**PPP3CB, Serine/threonine-protein phosphatase in Chlorocebus sabaeus**

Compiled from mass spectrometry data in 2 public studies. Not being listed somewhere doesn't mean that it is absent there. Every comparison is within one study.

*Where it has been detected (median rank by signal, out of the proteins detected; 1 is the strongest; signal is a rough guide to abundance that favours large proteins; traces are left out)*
COS-7 cells — rank 2400 of 7900 (1 study)
Vero E6 cells (Chlorocebus sabaeus with Severe acute respiratory syndrome coronavirus 2) — rank 2500 of 4300 (1 study)
Vero E6 cells — rank 2500 of 4000 (1 study)